PI 18:1_14:1

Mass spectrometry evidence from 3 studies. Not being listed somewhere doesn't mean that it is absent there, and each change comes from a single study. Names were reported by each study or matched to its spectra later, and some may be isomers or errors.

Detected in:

- left ventricle (Homo sapiens)  2 studies
- bone marrow-derived macrophages (Mus musculus)  1 study

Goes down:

- hippuric acid pre-treatment vs none, both stimulated with LPS plus IFNγ, in bone marrow-derived macrophages from mice: 1.9-fold (n=4)